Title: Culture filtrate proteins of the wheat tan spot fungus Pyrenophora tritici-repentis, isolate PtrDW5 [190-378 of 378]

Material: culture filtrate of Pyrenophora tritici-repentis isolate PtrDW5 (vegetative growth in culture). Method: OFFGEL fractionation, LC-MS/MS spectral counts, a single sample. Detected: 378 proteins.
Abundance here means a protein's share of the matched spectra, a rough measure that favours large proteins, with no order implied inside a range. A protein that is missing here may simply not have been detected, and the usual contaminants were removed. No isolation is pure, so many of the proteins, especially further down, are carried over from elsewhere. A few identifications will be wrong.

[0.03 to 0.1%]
id	name
PTRT_00052	Pyrenophora tritici-repentis chitin deacetylase (243 aa)
PTRT_00120	Pyrenophora tritici-repentis conserved hypothetical protein (568 aa)
PTRT_00203	Pyrenophora tritici-repentis hypothetical protein (159 aa)
PTRT_00376	Pyrenophora tritici-repentis carboxypeptidase A1 precursor (421 aa)
PTRT_00540	Pyrenophora tritici-repentis acetylesterase (259 aa)
PTRT_00739	Pyrenophora tritici-repentis beta-galactosidase precursor (1011 aa)
PTRT_00917	Pyrenophora tritici-repentis conserved hypothetical protein (164 aa)
PTRT_00921	Pyrenophora tritici-repentis conserved hypothetical protein (473 aa)
PTRT_01048	Pyrenophora tritici-repentis conserved hypothetical protein (351 aa)
PTRT_01272	Pyrenophora tritici-repentis lipase 1 precursor (562 aa)
PTRT_01274	Pyrenophora tritici-repentis isoamyl alcohol oxidase (585 aa)
PTRT_01819	Pyrenophora tritici-repentis subtilase-type proteinase psp3 precursor (506 aa)
PTRT_02024	Pyrenophora tritici-repentis hypothetical protein (212 aa)
PTRT_02032	Pyrenophora tritici-repentis conserved hypothetical protein (548 aa)
PTRT_02096	Pyrenophora tritici-repentis zinc/iron transporter protein (486 aa)
PTRT_02188	Pyrenophora tritici-repentis glucanase B (452 aa)
PTRT_02192	Pyrenophora tritici-repentis esterase (257 aa)
PTRT_02206	Pyrenophora tritici-repentis conserved hypothetical protein (211 aa)
PTRT_02327	Pyrenophora tritici-repentis 1,3-beta-glucanosyltransferase gel3 precursor (445 aa)
PTRT_02427	Pyrenophora tritici-repentis conserved hypothetical protein (325 aa)
PTRT_02537	Pyrenophora tritici-repentis hypothetical protein (192 aa)
PTRT_02639	Pyrenophora tritici-repentis conserved hypothetical protein (207 aa)
PTRT_02770	Pyrenophora tritici-repentis lysyl oxidase (883 aa)
PTRT_02990	Pyrenophora tritici-repentis conserved hypothetical protein (194 aa)
PTRT_03027	Pyrenophora tritici-repentis aminopeptidase Y precursor (510 aa)
PTRT_03081	Pyrenophora tritici-repentis aspartate aminotransferase (456 aa)
PTRT_03540	Pyrenophora tritici-repentis conserved hypothetical protein (153 aa)
PTRT_03637	Pyrenophora tritici-repentis candidapepsin-4 precursor (481 aa)
PTRT_03659	Pyrenophora tritici-repentis aminopeptidase 2 (886 aa)
PTRT_03685	Pyrenophora tritici-repentis isoamyl alcohol oxidase (346 aa)
PTRT_03946	Pyrenophora tritici-repentis isoamyl alcohol oxidase (566 aa)
PTRT_04038	Pyrenophora tritici-repentis hypothetical protein (145 aa)
PTRT_04040	Pyrenophora tritici-repentis peptidase S41 family protein (760 aa)
PTRT_04168	Pyrenophora tritici-repentis glutathione reductase (505 aa)
PTRT_04427	Pyrenophora tritici-repentis PAF acetylhydrolase family protein (382 aa)
PTRT_04443	Pyrenophora tritici-repentis hypothetical protein (253 aa)
PTRT_04455	Pyrenophora tritici-repentis 3-phytase A precursor (558 aa)
PTRT_04558	Pyrenophora tritici-repentis FAD binding domain containing protein (510 aa)
PTRT_04560	Pyrenophora tritici-repentis glucan 1,3-beta-glucosidase precursor (422 aa)
PTRT_04657	Pyrenophora tritici-repentis feruloyl esterase B precursor (552 aa)
PTRT_04889	Pyrenophora tritici-repentis host-selective toxin (115 aa)
PTRT_05210	Pyrenophora tritici-repentis extracellular invertase (630 aa)
PTRT_05309	Pyrenophora tritici-repentis para-nitrobenzyl esterase (584 aa)
PTRT_05369	Pyrenophora tritici-repentis conserved hypothetical protein (119 aa)
PTRT_05516	Pyrenophora tritici-repentis conserved hypothetical protein (378 aa)
PTRT_05562	Pyrenophora tritici-repentis hypothetical protein (157 aa)
PTRT_05679	Pyrenophora tritici-repentis beta-galactosidase (1010 aa)
PTRT_05688	Pyrenophora tritici-repentis endoglucanase 1 precursor (278 aa)
PTRT_05758	Pyrenophora tritici-repentis conserved hypothetical protein (204 aa)
PTRT_05761	Pyrenophora tritici-repentis alpha-glucosidase precursor (914 aa)
PTRT_05868	Pyrenophora tritici-repentis conserved hypothetical protein (706 aa)
PTRT_05975	Pyrenophora tritici-repentis conserved hypothetical protein (268 aa)
PTRT_06028	Pyrenophora tritici-repentis predicted protein (239 aa)
PTRT_06071	Pyrenophora tritici-repentis conserved hypothetical protein (633 aa)
PTRT_06877	Pyrenophora tritici-repentis beta-1,6-galactanase (469 aa)
PTRT_06909	Pyrenophora tritici-repentis 4-nitrophenylphosphatase (305 aa)
PTRT_06913	Pyrenophora tritici-repentis conserved hypothetical protein (246 aa)
PTRT_06926	Pyrenophora tritici-repentis FK506-binding protein 2 precursor (130 aa)
PTRT_07362	Pyrenophora tritici-repentis repressible acid phosphatase (442 aa)
PTRT_07466	Pyrenophora tritici-repentis hypothetical protein (158 aa)
PTRT_07722	Pyrenophora tritici-repentis HET domain containing protein (638 aa)
PTRT_07822	Pyrenophora tritici-repentis alpha-L-arabinofuranosidase precursor (356 aa)
PTRT_08122	Pyrenophora tritici-repentis ribonuclease T2 precursor (327 aa)
PTRT_08159	Pyrenophora tritici-repentis hypothetical protein (157 aa)
PTRT_08196	Pyrenophora tritici-repentis rhamnogalacturonan acetylesterase precursor (269 aa)
PTRT_08335	Pyrenophora tritici-repentis conserved hypothetical protein (173 aa)
PTRT_08491	Pyrenophora tritici-repentis conserved hypothetical protein (451 aa)
PTRT_08551	Pyrenophora tritici-repentis stress response protein Rds1 (507 aa)
PTRT_08700	Pyrenophora tritici-repentis conserved hypothetical protein (510 aa)
PTRT_08837	Pyrenophora tritici-repentis glycolipid-anchored surface protein 5 precursor (484 aa)
PTRT_08869	Pyrenophora tritici-repentis Rho GDP-dissociation inhibitor 2 (197 aa)
PTRT_08966	Pyrenophora tritici-repentis aspergillopepsin A precursor (380 aa)
PTRT_09074	Pyrenophora tritici-repentis conserved hypothetical protein (295 aa)
PTRT_09226	Pyrenophora tritici-repentis 1,3-beta-glucanosyltransferase gel3 precursor (560 aa)
PTRT_09495	Pyrenophora tritici-repentis conserved hypothetical protein (304 aa)
PTRT_09621	Pyrenophora tritici-repentis conserved hypothetical protein (355 aa)
PTRT_09700	Pyrenophora tritici-repentis para-nitrobenzyl esterase (576 aa)
PTRT_09825	Pyrenophora tritici-repentis conserved hypothetical protein (529 aa)
PTRT_09988	Pyrenophora tritici-repentis conserved hypothetical protein (127 aa)
PTRT_10111	Pyrenophora tritici-repentis hypothetical protein (126 aa)
PTRT_10143	Pyrenophora tritici-repentis 3-phytase B precursor (474 aa)
PTRT_10157	Pyrenophora tritici-repentis conserved hypothetical protein (400 aa)
PTRT_10163	Pyrenophora tritici-repentis conserved hypothetical protein (294 aa)
PTRT_10193	Pyrenophora tritici-repentis conserved hypothetical protein (301 aa)
PTRT_10216	Pyrenophora tritici-repentis laccase-1 precursor (529 aa)
PTRT_10272	Pyrenophora tritici-repentis choline dehydrogenase (616 aa)
PTRT_10304	Pyrenophora tritici-repentis polygalacturonase precursor (449 aa)
PTRT_10369	Pyrenophora tritici-repentis iron transport multicopper oxidase FET3 precursor (584 aa)
PTRT_10682	Pyrenophora tritici-repentis cell wall glucanase (Utr2) (450 aa)
PTRT_10683	Pyrenophora tritici-repentis conserved hypothetical protein (563 aa)
PTRT_10787	Pyrenophora tritici-repentis conserved hypothetical protein (214 aa)
PTRT_11199	Pyrenophora tritici-repentis hypothetical protein (99 aa)
PTRT_11263	Pyrenophora tritici-repentis conserved hypothetical protein (269 aa)
PTRT_11294	Pyrenophora tritici-repentis predicted protein (485 aa)
PTRT_11367	Pyrenophora tritici-repentis FAD binding domain containing protein (533 aa)
PTRT_11464	Pyrenophora tritici-repentis hypothetical protein (475 aa)
PTRT_11488	Pyrenophora tritici-repentis ubiquitin (155 aa)
PTRT_11564	Pyrenophora tritici-repentis vacuolar protease A precursor (400 aa)

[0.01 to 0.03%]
id	name
PTRT_00270	Pyrenophora tritici-repentis alpha-galactosidase (1048 aa)
PTRT_00324	Pyrenophora tritici-repentis superoxide dismutase (155 aa)
PTRT_00329	Pyrenophora tritici-repentis extracellular cell wall glucanase Crf1/allergen Asp F9 (397 aa)
PTRT_00344	Pyrenophora tritici-repentis hypothetical protein (133 aa)
PTRT_00518	Pyrenophora tritici-repentis dipeptidyl-peptidase 3 (754 aa)
PTRT_01200	Pyrenophora tritici-repentis cyanovirin-N family protein (107 aa)
PTRT_01333	Pyrenophora tritici-repentis carboxypeptidase S1 (471 aa)
PTRT_01608	Pyrenophora tritici-repentis FAD binding domain containing protein (537 aa)
PTRT_01634	Pyrenophora tritici-repentis oxalate decarboxylase oxdD (363 aa)
PTRT_01730	Pyrenophora tritici-repentis choline dehydrogenase (636 aa)
PTRT_01803	Pyrenophora tritici-repentis conserved hypothetical protein (188 aa)
PTRT_02130	Pyrenophora tritici-repentis conserved hypothetical protein (531 aa)
PTRT_02498	Pyrenophora tritici-repentis mannan endo-1,6-alpha-mannosidase DCW1 precursor (540 aa)
PTRT_02590	Pyrenophora tritici-repentis acid protease (279 aa)
PTRT_02684	Pyrenophora tritici-repentis phosphoglycerate mutase family protein (333 aa)
PTRT_03369	Pyrenophora tritici-repentis tyrosinase (751 aa)
PTRT_03535	Pyrenophora tritici-repentis DNA repair protein RAD23-like protein (383 aa)
PTRT_03943	Pyrenophora tritici-repentis endo-1,4-beta-xylanase precursor (359 aa)
PTRT_04077-R	
PTRT_04101	Pyrenophora tritici-repentis rhizopuspepsin-1 precursor (482 aa)
PTRT_04209	Pyrenophora tritici-repentis conserved hypothetical protein (706 aa)
PTRT_04272	Pyrenophora tritici-repentis FAD binding domain containing protein (501 aa)
PTRT_04285	Pyrenophora tritici-repentis endoglucanase precursor (334 aa)
PTRT_04381	Pyrenophora tritici-repentis conserved hypothetical protein (448 aa)
PTRT_04696	Pyrenophora tritici-repentis galactan 1,3-beta-galactosidase (487 aa)
PTRT_04839	Pyrenophora tritici-repentis hypothetical protein (371 aa)
PTRT_04903	Pyrenophora tritici-repentis endochitinase 1 precursor (423 aa)
PTRT_05148	Pyrenophora tritici-repentis choline dehydrogenase (607 aa)
PTRT_05420	Pyrenophora tritici-repentis rhamnogalacturonan lyase (672 aa)
PTRT_05523	Pyrenophora tritici-repentis transcription factor RfeF (644 aa)
PTRT_05531	Pyrenophora tritici-repentis guanyl-specific ribonuclease Pb1 (137 aa)
PTRT_05672	Pyrenophora tritici-repentis conserved hypothetical protein (202 aa)
PTRT_05787	Pyrenophora tritici-repentis periplasmic beta-glucosidase precursor (759 aa)
PTRT_05826	Pyrenophora tritici-repentis conserved hypothetical protein (288 aa)
PTRT_06141	Pyrenophora tritici-repentis acetylxylan esterase precursor (229 aa)
PTRT_06163	Pyrenophora tritici-repentis conserved hypothetical protein (198 aa)
PTRT_06526	Pyrenophora tritici-repentis beta-galactosidase (883 aa)
PTRT_06603	Pyrenophora tritici-repentis hypothetical protein (364 aa)
PTRT_07044	Pyrenophora tritici-repentis conserved hypothetical protein (130 aa)
PTRT_07250	Pyrenophora tritici-repentis endochitinase 2 precursor (1218 aa)
PTRT_07745	Pyrenophora tritici-repentis conserved hypothetical protein (153 aa)
PTRT_07790	Pyrenophora tritici-repentis conserved hypothetical protein (104 aa)
PTRT_07810	Pyrenophora tritici-repentis LEA domain containing protein (1865 aa)
PTRT_07841	Pyrenophora tritici-repentis conserved hypothetical protein (238 aa)
PTRT_07880	Pyrenophora tritici-repentis conserved hypothetical protein (1232 aa)
PTRT_07953	Pyrenophora tritici-repentis dipeptidyl-peptidase 5 precursor (749 aa)
PTRT_08174	Pyrenophora tritici-repentis ser/Thr protein phosphatase family (622 aa)
PTRT_08356	Pyrenophora tritici-repentis acid trehalase (1014 aa)
PTRT_08443	Pyrenophora tritici-repentis beta-1,3-mannanase (378 aa)
PTRT_08487	Pyrenophora tritici-repentis RNA-binding protein Vip1 (261 aa)
PTRT_08515	Pyrenophora tritici-repentis conserved hypothetical protein (94 aa)
PTRT_09037	Pyrenophora tritici-repentis exoglucanase 1 precursor (459 aa)
PTRT_09501	Pyrenophora tritici-repentis amidohydrolase family protein (543 aa)
PTRT_09750	Pyrenophora tritici-repentis choline dehydrogenase (633 aa)
PTRT_09956	Pyrenophora tritici-repentis beta-N-acetylhexosaminidase (776 aa)
PTRT_10070	Pyrenophora tritici-repentis WSC domain containing protein (436 aa)
PTRT_10461	Pyrenophora tritici-repentis carboxypeptidase Y precursor (542 aa)
PTRT_10578	Pyrenophora tritici-repentis conserved hypothetical protein (175 aa)
PTRT_10696	Pyrenophora tritici-repentis lactonohydrolase (363 aa)
PTRT_10743	Pyrenophora tritici-repentis conserved hypothetical protein (1017 aa)
PTRT_10827	Pyrenophora tritici-repentis endo-1,4-beta-xylanase A (232 aa)
PTRT_10899	Pyrenophora tritici-repentis conserved hypothetical protein (148 aa)
PTRT_10976	Pyrenophora tritici-repentis conserved hypothetical protein (313 aa)
PTRT_11023	Pyrenophora tritici-repentis 3-phytase precursor (616 aa)
PTRT_11123	Pyrenophora tritici-repentis trypsin precursor (265 aa)
PTRT_11133	Pyrenophora tritici-repentis trehalase precursor (672 aa)
PTRT_11224	Pyrenophora tritici-repentis beta-glucosidase 2 precursor (818 aa)
PTRT_11238	Pyrenophora tritici-repentis glucose-6-phosphate isomerase (552 aa)
PTRT_11364	Pyrenophora tritici-repentis conserved hypothetical protein (141 aa)
PTRT_11494	Pyrenophora tritici-repentis endo-beta-1,3-glucanase (647 aa)
PTRT_11606	Pyrenophora tritici-repentis choline dehydrogenase (586 aa)
PTRT_11714	Pyrenophora tritici-repentis conserved hypothetical protein (800 aa)

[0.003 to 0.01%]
gene_or_accession	protein
PTRT_00181	Pyrenophora tritici-repentis integral membrane protein (415 aa)
PTRT_00708	Pyrenophora tritici-repentis pectate lyase (259 aa)
PTRT_01018	Pyrenophora tritici-repentis beta-xylosidase (555 aa)
PTRT_01223	Pyrenophora tritici-repentis cofilin (152 aa)
PTRT_01785	Pyrenophora tritici-repentis endo-1,3(4)-beta-glucanase 1 precursor (895 aa)
PTRT_01965	Pyrenophora tritici-repentis RNP domain containing protein (469 aa)
PTRT_03682	Pyrenophora tritici-repentis choline dehydrogenase (614 aa)
PTRT_03992	Pyrenophora tritici-repentis predicted protein (86 aa)
PTRT_04958	Pyrenophora tritici-repentis ThiJ/PfpI family protein (230 aa)
PTRT_05650	Pyrenophora tritici-repentis mannan endo-1,6-alpha-mannosidase DCW1 precursor (450 aa)
PTRT_07433	Pyrenophora tritici-repentis Cip1 (226 aa)
PTRT_07868	Pyrenophora tritici-repentis endoplasmic reticulum and nuclear membrane protein Npl4 (656 aa)
PTRT_08065	Pyrenophora tritici-repentis deoxyuridine 5'-triphosphate nucleotidohydrolase (178 aa)
PTRT_09537	Pyrenophora tritici-repentis hypothetical protein (206 aa)
PTRT_09864	Pyrenophora tritici-repentis predicted protein (147 aa)
PTRT_10708	Pyrenophora tritici-repentis conserved hypothetical protein (464 aa)
PTRT_10950	Pyrenophora tritici-repentis 3-phytase B precursor (556 aa)
PTRT_11858	Pyrenophora tritici-repentis predicted protein (577 aa)
PTRT_12015-R	